# Proteome of ymcA-deleted Bacillus subtilis after 60 minutes at 54 °C compared with before heat shock

A ymcA deletion strain of Bacillus subtilis was grown in LB at 37 °C, shifted to 54 °C, and sampled after one hour. Whole-cell proteomes were compared with those taken before the shift. YmcA is needed for the Y-complex, which directs the endonuclease RNase Y to specific RNAs and contributes to ribosomal RNA turnover.

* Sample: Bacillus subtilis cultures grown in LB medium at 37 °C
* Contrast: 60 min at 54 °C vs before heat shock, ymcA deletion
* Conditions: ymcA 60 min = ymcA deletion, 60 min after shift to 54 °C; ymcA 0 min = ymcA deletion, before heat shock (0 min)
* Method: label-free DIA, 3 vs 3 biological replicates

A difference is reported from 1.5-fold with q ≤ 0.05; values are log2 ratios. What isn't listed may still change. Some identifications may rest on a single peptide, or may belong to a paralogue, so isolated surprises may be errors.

Of 2152 proteins compared, 210 were higher and 147 lower in “ymcA 60 min” than in “ymcA 0 min”.

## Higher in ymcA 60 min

| gene name | protein name | log2 fold change |
| --- | --- | --- |
| yhxD | Uncharacterized oxidoreductase YhxD | +4.3 |
| yflT | General stress protein 17M | +3.8 |
| ctc | General stress protein Ctc | +3.6 |
| htpG | Chaperone protein HtpG | +3.6 |
| ydaD | General stress protein 39 | +3.5 |
| gsiB | Glucose starvation-inducible protein B | +3.3 |
| yesF | Uncharacterized oxidoreductase YesF | +3.3 |
| mcsA | Protein-arginine kinase activator protein | +3.2 |
| ysfB | Uncharacterized protein YsfB | +3.2 |
| groES | Co-chaperonin GroES | +3.2 |
| yfkI | Uncharacterized protein YfkI | +3.2 |
| ydaE | Probable D-lyxose ketol-isomerase | +3.2 |
| ydaP | Putative thiamine pyrophosphate-containing protein YdaP | +3.1 |
| yoeB | Uncharacterized protein YoeB | +3.0 |
| ydaT | Uncharacterized protein YdaT | +3.0 |
| ypjQ | Uncharacterized protein YpjQ | +3.0 |
| gpsB | Cell cycle protein GpsB | +3.0 |
| yyzH | Uncharacterized membrane protein YyzH | +3.0 |
| yjbI | Group 2 truncated hemoglobin YjbI | +2.9 |
| xylB | Xylulose kinase | +2.9 |
| groEL | Chaperonin GroEL | +2.9 |
| purE | N5-carboxyaminoimidazole ribonucleotide mutase | +2.9 |
| xylA | Xylose isomerase | +2.9 |
| hmoB | Heme-degrading monooxygenase HmoB | +2.7 |
| clpC | Negative regulator of genetic competence ClpC/MecB | +2.7 |
| mcsB | Protein-arginine kinase | +2.7 |
| clpP | ATP-dependent Clp protease proteolytic subunit | +2.7 |
| ydhK | Uncharacterized protein YdhK | +2.7 |
| ohrB | Organic hydroperoxide resistance protein OhrB | +2.6 |
| yfkJ | Low molecular weight protein-tyrosine-phosphatase YfkJ | +2.6 |
| nin | DNA-entry nuclease inhibitor | +2.5 |
| ybyB | Uncharacterized protein YbyB | +2.5 |
| yhdN | Aldo-keto reductase YhdN | +2.5 |
| yrzB | UPF0473 protein YrzB | +2.5 |
| yvrE | Putative sugar lactone lactonase YvrE | +2.4 |
| yfkM | General stress protein 18 | +2.4 |
| ytxH | Uncharacterized protein YtxH | +2.4 |
| rsbW | Serine-protein kinase RsbW | +2.3 |
| yrzS | Uncharacterized membrane protein YrzS | +2.3 |
| ywsB | Cell wall-binding protein YwsB | +2.3 |
| yraA | Putative cysteine protease YraA | +2.2 |
| gspA | General stress protein A | +2.2 |
| yjbC | Putative acetyltransferase YjbC | +2.2 |
| cypB | Bifunctional cytochrome P450/NADPH--P450 reductase 2 | +2.2 |
| ycdF | Glucose 1-dehydrogenase 2 | +2.2 |
| odhB | Dihydrolipoyllysine-residue succinyltransferase component of 2-oxoglutarate dehydrogenase complex | +2.2 |
| clpE | ATP-dependent Clp protease ATP-binding subunit ClpE | +2.1 |
| mccA | O-acetylserine dependent cystathionine beta-synthase | +2.1 |
| sigB | RNA polymerase sigma-B factor | +2.1 |
| nagB | Glucosamine-6-phosphate deaminase 1 | +2.1 |
| ypuD | Uncharacterized protein YpuD | +2.0 |
| sdhB | Succinate dehydrogenase iron-sulfur subunit | +2.0 |
| yhfK | Uncharacterized sugar epimerase YhfK | +2.0 |
| yheG | Uncharacterized protein YheG | +2.0 |
| gmuE | Putative fructokinase | +2.0 |
| glvA | Maltose-6'-phosphate glucosidase | +2.0 |
| ywlG | UPF0340 protein YwlG | +1.9 |
| odhA | 2-oxoglutarate dehydrogenase E1 component | +1.9 |
| kduD | 2-dehydro-3-deoxy-D-gluconate 5-dehydrogenase | +1.9 |
| sat | Sulfate adenylyltransferase | +1.9 |
| rsbV | Anti-sigma-B factor antagonist | +1.9 |
| buk | Probable butyrate kinase | +1.9 |
| yqeY | Uncharacterized protein YqeY | +1.9 |
| yqiG | Probable NADH-dependent flavin oxidoreductase YqiG | +1.9 |
| yonI | SPbeta prophage-derived uncharacterized protein YonI | +1.8 |
| menC | o-succinylbenzoate synthase | +1.8 |
| ytzB | Uncharacterized protein YtzB | +1.8 |
| mreBH | Cell shape-determining protein MreBH | +1.8 |
| sinR | HTH-type transcriptional regulator SinR | +1.8 |
| gamA | Glucosamine-6-phosphate deaminase 2 | +1.8 |
| yjoA | Uncharacterized protein YjoA | +1.8 |
| yjcH | Uncharacterized protein YjcH | +1.8 |
| yxbG | Uncharacterized oxidoreductase YxbG | +1.8 |
| ywqJ | Toxin YwqJ | +1.7 |
| ysnA | dITP/XTP pyrophosphatase | +1.7 |
| ykuU | Putative peroxiredoxin YkuU | +1.7 |
| cysK | Cysteine synthase | +1.7 |
| xkdK | Phage-like element PBSX protein XkdK | +1.7 |
| ylaL | Uncharacterized protein YlaL | +1.7 |
| iolW | scyllo-inositol 2-dehydrogenase (NADP(+)) IolW | +1.7 |
| nfrA1 | FMN reductase (NADPH) | +1.7 |
| crh | HPr-like protein Crh | +1.6 |
| tpx | Thiol peroxidase | +1.6 |
| hrcA | Heat-inducible transcription repressor HrcA | +1.6 |
| ganS | Galactooligosaccharide-binding protein | +1.6 |
| yvgN | Glyoxal reductase | +1.6 |
| mleN | Malate-2H(+)/Na(+)-lactate antiporter | +1.6 |
| hit | Protein hit | +1.6 |
| galT | Galactose-1-phosphate uridylyltransferase | +1.5 |
| brxC | Monothiol bacilliredoxin BrxC | +1.5 |
| yfmJ | Putative NADP-dependent oxidoreductase YfmJ | +1.5 |
| qcrA | Menaquinol:cytochrome c reductase iron-sulfur subunit | +1.5 |
| yugJ | Probable NADH-dependent butanol dehydrogenase 1 | +1.5 |
| yktB | UPF0637 protein YktB | +1.5 |
| gcvH | Glycine cleavage system H protein | +1.5 |
| salA | Iron-sulfur cluster carrier protein | +1.5 |
| gmuD | 6-phospho-beta-glucosidase GmuD | +1.5 |
| lutB | Lactate utilization protein B | +1.5 |
| yukC | ESX secretion system protein YukC | +1.5 |
| htrA | Serine protease Do-like HtrA | +1.4 |
| ribE | Riboflavin synthase | +1.4 |
| pgl | 6-phosphogluconolactonase | +1.4 |
| ybeY | Endoribonuclease YbeY | +1.4 |
| drm | Phosphopentomutase | +1.4 |
| dnaK | Chaperone protein DnaK | +1.4 |
| lytE | Probable peptidoglycan endopeptidase LytE | +1.4 |
| ywcH | Uncharacterized protein YwcH | +1.4 |
| yhcW | Putative phosphatase YhcW | +1.4 |
| pgi | Glucose-6-phosphate isomerase | +1.4 |
| sigH | RNA polymerase sigma-H factor | +1.4 |
| czcR | HTH-type transcriptional regulator CzcR | +1.4 |
| darA | Cyclic di-AMP receptor A | +1.4 |
| sigM | ECF RNA polymerase sigma factor SigM | +1.4 |
| mgsA | Methylglyoxal synthase | +1.3 |
| rbsB | Ribose import binding protein RbsB | +1.3 |
| sufA | Uncharacterized protein SufA | +1.3 |
| aroK | Shikimate kinase | +1.3 |
| yfkO | Putative NAD(P)H nitroreductase YfkO | +1.3 |
| rbsK | Ribokinase | +1.3 |
| sdhA | Succinate dehydrogenase flavoprotein subunit | +1.3 |
| glpX | Fructose-1,6-bisphosphatase class 2 | +1.3 |
| yhdL | Probable anti-sigma-M factor YhdL | +1.3 |
| gabD | Succinate-semialdehyde dehydrogenase [NADP(+)] | +1.3 |
| ypfD | Small ribosomal subunit protein bS1 homolog | +1.3 |
| mleA | NAD-dependent malic enzyme 1 | +1.2 |
| yvyD | Ribosome hibernation promotion factor | +1.2 |
| spo0F | Sporulation initiation phosphotransferase F | +1.2 |
| yojN | Uncharacterized protein YojN | +1.2 |
| ycsA | Probable tartrate dehydrogenase/decarboxylase | +1.2 |
| yojK | Uncharacterized UDP-glucosyltransferase YojK | +1.2 |
| ydbP | Thioredoxin-like protein YdbP | +1.2 |
| ypiB | UPF0302 protein YpiB | +1.2 |
| ppnKA | NAD kinase 1 | +1.2 |
| rpe | Ribulose-phosphate 3-epimerase | +1.2 |
| yqhT | Uncharacterized peptidase YqhT | +1.2 |
| sigD | RNA polymerase sigma-D factor | +1.2 |
| rsbT | Serine/threonine-protein kinase RsbT | +1.2 |
| yhfE | Putative aminopeptidase YhfE | +1.2 |
| msrA | Peptide methionine sulfoxide reductase MsrA | +1.2 |
| katE | Catalase-2 | +1.2 |
| ytwF | Putative sulfurtransferase YtwF | +1.2 |
| tal | Transaldolase | +1.2 |
| treP | PTS system trehalose-specific EIIBC component | +1.2 |
| lutC | Lactate utilization protein C | +1.2 |
| pyrP | Uracil permease | +1.1 |
| dnaJ | Chaperone protein DnaJ | +1.1 |
| srfAC | Surfactin synthase subunit 3 | +1.1 |
| yvcT | Probable 2-ketogluconate reductase | +1.1 |
| ymfM | Uncharacterized membrane protein YmfM | +1.1 |
| spo0A | Stage 0 sporulation protein A | +1.1 |
| luxS | S-ribosylhomocysteine lyase | +1.1 |
| yqiK | Uncharacterized protein YqiK | +1.1 |
| pncA | Uncharacterized isochorismatase family protein PncA | +1.1 |
| xre | HTH-type transcriptional regulator Xre | +1.1 |
| iolS | Aldo-keto reductase IolS | +1.1 |
| rplI | Large ribosomal subunit protein bL9 | +1.1 |
| yxiE | Universal stress protein YxiE | +1.1 |
| yutJ | NADH dehydrogenase-like protein YutJ | +1.1 |
| purK | N5-carboxyaminoimidazole ribonucleotide synthase | +1.1 |
| yqaP | Uncharacterized protein YqaP | +1.1 |
| ecsB | Protein EcsB | +1.0 |
| gntP | Gluconate permease | +1.0 |
| ycsE | 5-amino-6-(5-phospho-D-ribitylamino)uracil phosphatase YcsE | +1.0 |
| xkdM | Phage-like element PBSX protein XkdM | +1.0 |
| trxA | Thioredoxin | +1.0 |
| ytkK | Putative oxidoreductase YtkK | +1.0 |
| ytpQ | UPF0354 protein YtpQ | +1.0 |
| pdp | Pyrimidine-nucleoside phosphorylase | +1.0 |
| ypjC | UPF0750 membrane protein YpjC | +1.0 |
| purH | Bifunctional purine biosynthesis protein PurH | +1.0 |
| prkC | Serine/threonine-protein kinase PrkC | +1.0 |
| yhaH | Uncharacterized membrane protein YhaH | +1.0 |
| minD | Septum site-determining protein MinD | +0.9 |
| lutA | Lactate utilization protein A | +0.9 |
| ykvS | Uncharacterized protein YkvS | +0.9 |
| tkt | Transketolase | +0.9 |
| pta | Phosphate acetyltransferase | +0.9 |
| yceC | Stress response protein SCP2 | +0.9 |
| folD | Bifunctional protein FolD | +0.9 |
| rbsA | Ribose import ATP-binding protein RbsA | +0.9 |
| punA | Purine nucleoside phosphorylase 1 | +0.9 |
| rsbU | Phosphoserine phosphatase RsbU | +0.9 |
| srfAA | Surfactin synthase subunit 1 | +0.9 |
| yhcX | Probable hydrolase YhcX | +0.9 |
| nadE | NH(3)-dependent NAD(+) synthetase | +0.9 |
| yrrS | Uncharacterized membrane protein YrrS | +0.9 |
| bdhA | (R,R)-butanediol dehydrogenase | +0.9 |
| spo0J | Stage 0 sporulation protein J | +0.8 |
| etfB | Electron transfer flavoprotein subunit beta | +0.8 |
| panB | 3-methyl-2-oxobutanoate hydroxymethyltransferase | +0.8 |
| ypgR | Uncharacterized protein YpgR | +0.8 |
| aspB | Aspartate aminotransferase | +0.8 |
| yvcJ | Nucleotide-binding protein YvcJ | +0.8 |
| remA | Extracellular matrix regulatory protein A | +0.8 |
| recA | Protein RecA | +0.8 |
| azoR1 | FMN-dependent NADH:quinone oxidoreductase 1 | +0.8 |
| ald | Alanine dehydrogenase | +0.8 |
| moeA | Molybdopterin molybdenumtransferase | +0.8 |
| sucD | Succinate--CoA ligase [ADP-forming] subunit alpha | +0.8 |
| cdaR | CdaA regulatory protein CdaR | +0.8 |
| ahpC | Alkyl hydroperoxide reductase C | +0.7 |
| tcdA | tRNA threonylcarbamoyladenosine dehydratase | +0.7 |
| resD | Transcriptional regulatory protein ResD | +0.7 |
| cspR | Putative tRNA (cytidine(34)-2'-O)-methyltransferase | +0.7 |
| trxB | Thioredoxin reductase | +0.7 |
| gtaB | UTP--glucose-1-phosphate uridylyltransferase | +0.7 |
| gntK | Gluconokinase | +0.7 |
| gndA | 6-phosphogluconate dehydrogenase, NADP(+)-dependent, decarboxylating | +0.6 |
| pgcA | Phosphoglucomutase | +0.6 |
| hbs | DNA-binding protein HU 1 | +0.6 |

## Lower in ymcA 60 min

| symbol | description | log2 fold change |
| --- | --- | --- |
| dhbF | Dimodular nonribosomal peptide synthase | -4.3 |
| bglP | PTS system beta-glucoside-specific EIIBCA component | -3.3 |
| ykoG | Uncharacterized transcriptional regulatory protein YkoG | -3.2 |
| ypcP | 5'-3' exonuclease | -3.1 |
| mntB | Manganese transport system ATP-binding protein MntB | -2.8 |
| rnmV | Ribonuclease M5 | -2.7 |
| mntC | Manganese transport system membrane protein MntC | -2.7 |
| yurQ | Uncharacterized protein YurQ | -2.6 |
| ydiP | Type II methyltransferase M2.BsuMI | -2.6 |
| recQ | ATP-dependent DNA helicase RecQ | -2.5 |
| rocA | 1-pyrroline-5-carboxylate dehydrogenase | -2.5 |
| ybaR | Putative sulfate transporter YbaR | -2.4 |
| yfmM | Uncharacterized ABC transporter ATP-binding protein YfmM | -2.4 |
| yddR | UPF0173 protein YddR | -2.3 |
| ilvK | Branched-chain-amino-acid aminotransferase 2 | -2.2 |
| frlB | Fructosamine deglycase FrlB | -2.2 |
| dhbE | 2,3-dihydroxybenzoate-AMP ligase | -2.1 |
| yqfW | Putative nucleotidase YqfW | -2.1 |
| yjcD | Putative ATP-dependent DNA helicase YjcD | -2.0 |
| cspC | Cold shock protein CspC | -2.0 |
| iolH | Protein IolH | -2.0 |
| yqeG | Probable phosphatase YqeG | -2.0 |
| hutU | Urocanate hydratase | -2.0 |
| ytrF | ABC transporter permease YtrF | -1.9 |
| ykuP | Probable flavodoxin 2 | -1.9 |
| wapI | Immunity protein WapI | -1.9 |
| trhO | tRNA uridine(34) hydroxylase | -1.8 |
| putP | High-affinity proline transporter PutP | -1.8 |
| bipA | Large ribosomal subunit assembly factor BipA | -1.8 |
| ltaS2 | Lipoteichoic acid synthase 2 | -1.8 |
| yfmQ | Uncharacterized protein YfmQ | -1.8 |
| tagT | Polyisoprenyl-teichoic acid--peptidoglycan teichoic acid transferase TagT | -1.8 |
| mtnE | L-glutamine--4-(methylsulfanyl)-2-oxobutanoate aminotransferase | -1.8 |
| yccF | Uncharacterized protein YccF | -1.8 |
| fliD | Flagellar hook-associated protein 2 | -1.8 |
| ydjH | UPF0603 protein YdjH | -1.8 |
| yaaT | Stage 0 sporulation protein YaaT | -1.7 |
| dltD | Protein DltD | -1.7 |
| trpF | N-(5'-phosphoribosyl)anthranilate isomerase | -1.7 |
| obg | GTPase Obg | -1.6 |
| dat | D-alanine aminotransferase | -1.6 |
| mtnK | Methylthioribose kinase | -1.6 |
| yjoB | Uncharacterized ATPase YjoB | -1.6 |
| oppA | Oligopeptide-binding protein OppA | -1.6 |
| mtnU | 2-oxoglutaramate amidase | -1.6 |
| rlmN | Probable dual-specificity RNA methyltransferase RlmN | -1.6 |
| ydjG | Uncharacterized protein YdjG | -1.6 |
| argF | Ornithine carbamoyltransferase | -1.5 |
| ywjA | Uncharacterized ABC transporter ATP-binding protein YwjA | -1.5 |
| yqhL | Uncharacterized protein YqhL | -1.5 |
| putC | 1-pyrroline-5-carboxylate dehydrogenase 2 | -1.5 |
| yydB | Uncharacterized metallophosphoesterase-like protein YydB | -1.5 |
| glcD | Glycolate oxidase subunit GlcD | -1.5 |
| yvcD | TPR repeat-containing protein YvcD | -1.5 |
| yurK | Uncharacterized HTH-type transcriptional regulator YurK | -1.5 |
| yxkD | UPF0750 membrane protein YxkD | -1.4 |
| yutK | Uncharacterized transporter YutK | -1.4 |
| dltA | D-alanine--D-alanyl carrier protein ligase | -1.4 |
| pbpD | Penicillin-binding protein 4 | -1.4 |
| dltB | Teichoic acid D-alanyltransferase | -1.4 |
| dppE | Dipeptide-binding protein DppE | -1.4 |
| artP | Arginine-binding extracellular protein ArtP | -1.4 |
| iolB | 5-deoxy-glucuronate isomerase | -1.4 |
| mtnA | Methylthioribose-1-phosphate isomerase | -1.4 |
| rho | Transcription termination factor Rho | -1.4 |
| glcF | Probable glycolate oxidase iron-sulfur subunit | -1.4 |
| artM | Arginine transport ATP-binding protein ArtM | -1.3 |
| acoB | Acetoin:2,6-dichlorophenolindophenol oxidoreductase subunit beta | -1.3 |
| mcpA | Methyl-accepting chemotaxis protein McpA | -1.3 |
| yfmS | Putative sensory transducer protein YfmS | -1.3 |
| ybfF | Uncharacterized protein YbfF | -1.3 |
| argD | Acetylornithine aminotransferase | -1.3 |
| katA | Vegetative catalase | -1.3 |
| tagV | Polyisoprenyl-teichoic acid--peptidoglycan teichoic acid transferase TagV | -1.3 |
| liaH | Protein LiaH | -1.3 |
| acsA | Acetyl-coenzyme A synthetase | -1.3 |
| fliF | Flagellar M-ring protein | -1.3 |
| glpD | Aerobic glycerol-3-phosphate dehydrogenase | -1.2 |
| pabC | Aminodeoxychorismate lyase | -1.2 |
| yfjO | Uncharacterized RNA methyltransferase YfjO | -1.2 |
| dbpA | ATP-dependent RNA helicase DbpA | -1.2 |
| argH | Argininosuccinate lyase | -1.2 |
| nupN | ABC transporter guanosine-binding protein NupN | -1.2 |
| alsT | Amino-acid carrier protein AlsT | -1.2 |
| yorG | SPbeta prophage-derived uncharacterized protein YorG | -1.2 |
| yybJ | Uncharacterized ABC transporter ATP-binding protein YybJ | -1.1 |
| oppD | Oligopeptide transport ATP-binding protein OppD | -1.1 |
| argG | Argininosuccinate synthase | -1.1 |
| qoxB | Quinol oxidase subunit 1 | -1.1 |
| rsmB | Probable ribosomal RNA small subunit methyltransferase B | -1.1 |
| mtaB | Threonylcarbamoyladenosine tRNA methylthiotransferase MtaB | -1.0 |
| yabN | Uncharacterized protein YabN | -1.0 |
| yeeB | Putative ATP-dependent helicase YeeB | -1.0 |
| rsmH | Ribosomal RNA small subunit methyltransferase H | -1.0 |
| ydfG | Uncharacterized protein YdfG | -1.0 |
| yfmL | Probable ATP-dependent RNA helicase YfmL | -1.0 |
| rpsE | Small ribosomal subunit protein uS5 | -1.0 |
| glpK | Glycerol kinase | -1.0 |
| mntA | Manganese-binding lipoprotein MntA | -1.0 |
| znuA | High-affinity zinc uptake system protein ZnuA | -1.0 |
| rplE | Large ribosomal subunit protein uL5 | -1.0 |
| speA | Arginine decarboxylase | -0.9 |
| rpsH | Small ribosomal subunit protein uS8 | -0.9 |
| gcvPB | Probable glycine dehydrogenase (decarboxylating) subunit 2 | -0.9 |
| rplP | Large ribosomal subunit protein uL16 | -0.9 |
| lipM | Octanoyltransferase LipM | -0.9 |
| adeC | Adenine deaminase | -0.9 |
| ltaS1 | Lipoteichoic acid synthase 1 | -0.9 |
| ynbB | Uncharacterized protein YnbB | -0.9 |
| rplW | Large ribosomal subunit protein uL23 | -0.9 |
| rplO | Large ribosomal subunit protein uL15 | -0.9 |
| yqeI | Probable RNA-binding protein YqeI | -0.9 |
| pyrG | CTP synthase | -0.9 |
| yqxC | Putative rRNA methyltransferase YqxC | -0.9 |
| fabHA | Beta-ketoacyl-[acyl-carrier-protein] synthase III 1 | -0.9 |
| speE | Polyamine aminopropyltransferase | -0.9 |
| rpsQ | Small ribosomal subunit protein uS17 | -0.8 |
| rplC | Large ribosomal subunit protein uL3 | -0.8 |
| yitL | Uncharacterized protein YitL | -0.8 |
| nusG | Transcription termination/antitermination protein NusG | -0.8 |
| rplV | Large ribosomal subunit protein uL22 | -0.8 |
| rpsC | Small ribosomal subunit protein uS3 | -0.8 |
| nrnA | Bifunctional oligoribonuclease and PAP phosphatase NrnA | -0.8 |
| atpG | ATP synthase gamma chain | -0.8 |
| metN | Methionine import ATP-binding protein MetN | -0.8 |
| rplB | Large ribosomal subunit protein uL2 | -0.8 |
| nrdE | Ribonucleoside-diphosphate reductase subunit alpha | -0.8 |
| rplM | Large ribosomal subunit protein uL13 | -0.7 |
| rpsD | Small ribosomal subunit protein uS4 | -0.7 |
| yfiY | Probable siderophore-binding lipoprotein YfiY | -0.7 |
| atpA | ATP synthase subunit alpha | -0.7 |
| aspS | Aspartate--tRNA(Asp/Asn) ligase | -0.7 |
| ptsI | Phosphoenolpyruvate-protein phosphotransferase | -0.7 |
| rpsG | Small ribosomal subunit protein uS7 | -0.7 |
| rpoB | DNA-directed RNA polymerase subunit beta | -0.7 |
| trmFO | Methylenetetrahydrofolate--tRNA-(uracil-5-)-methyltransferase TrmFO | -0.7 |
| rplS | Large ribosomal subunit protein bL19 | -0.7 |
| guaA | GMP synthase [glutamine-hydrolyzing] | -0.7 |
| rpsB | Small ribosomal subunit protein uS2 | -0.6 |
| floA | Flotillin-like protein FloA | -0.6 |
| gapA | Glyceraldehyde-3-phosphate dehydrogenase 1 | -0.6 |
| metK | S-adenosylmethionine synthase | -0.6 |
| rplA | Large ribosomal subunit protein uL1 | -0.6 |
| atpD | ATP synthase subunit beta | -0.6 |
| rpoC | DNA-directed RNA polymerase subunit beta' | -0.6 |
| pnp | Polyribonucleotide nucleotidyltransferase | -0.6 |
| infC | Translation initiation factor IF-3 | -0.6 |

Chaperones, Clp protease subunits and SigB-dependent general stress proteins such as Ctc, GsiB and YflT stay strongly elevated after an hour at high temperature. Ribosomal proteins as a group decline moderately. Among the proteins that fall are the siderophore synthesis enzymes DhbF and DhbE and the manganese transporter subunits MntB and MntC.